**SBF1, SET binding factor 1, Sus scrofa**

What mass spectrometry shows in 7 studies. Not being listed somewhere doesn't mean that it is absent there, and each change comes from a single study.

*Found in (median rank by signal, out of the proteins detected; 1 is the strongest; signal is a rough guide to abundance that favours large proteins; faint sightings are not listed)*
• cerebral cortex  #780 of 4600 (1 study)
• caudate nucleus  #830 of 5100 (1 study)
• oocytes  #820 of 1700 (1 study)
• peripheral blood mononuclear cells  #1100 of 2800 (1 study)
• pancreatic ductal organoids  #2500 of 8300 (1 study)
• proximal colon  #2000 of 3500 (1 study)
• ileum  #2100 of 3300 (1 study)
• anterior pituitary cells  #3000 of 6400 (1 study)
• lung  #3800 of 6100 (1 study)